## Plasma oxylipins in adults with non-alcoholic fatty liver disease compared with lean healthy controls

Fasting plasma was taken before surgery from bariatric surgery patients whose non-alcoholic fatty liver disease was confirmed by biopsy. It was compared with plasma from lean healthy volunteers. A targeted LC-MS/MS panel measured free oxylipins, the oxidized metabolites of polyunsaturated fatty acids formed by lipoxygenases, cytochrome P450 epoxygenases and soluble epoxide hydrolase. Both groups included Hispanic and non-Hispanic white adults of both sexes.

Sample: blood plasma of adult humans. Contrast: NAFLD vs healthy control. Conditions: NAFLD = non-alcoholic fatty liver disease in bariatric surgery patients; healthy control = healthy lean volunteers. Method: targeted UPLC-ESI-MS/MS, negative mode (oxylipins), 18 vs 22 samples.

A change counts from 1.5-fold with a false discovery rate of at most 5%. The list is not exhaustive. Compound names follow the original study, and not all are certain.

Of 48 compounds tested, 10 were higher and none lower in “NAFLD” than in “healthy control”.

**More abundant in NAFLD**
12(13)-EpODE: 3.2-fold; 5-HETE: 2.4-fold; 9(10)-EpOME: 2.4-fold; 9(10)-EpODE: 2-fold; 9-HODE: 1.9-fold; 13-HODE: 1.8-fold; 9,10-DiHODE: 1.7-fold; 9-HOTrE: 1.7-fold; 12,13-DiHOME: 1.6-fold; 12(13)-EpOME: 1.6-fold.

The increases centre on linoleic and alpha-linolenic acid metabolites: the HODEs, the EpOME epoxides and the diol 12,13-DiHOME, plus two EpODEs. 5-HETE, a 5-lipoxygenase product of arachidonic acid, also rises. The patients had severe obesity while the controls were lean, so obesity and liver disease cannot be separated here.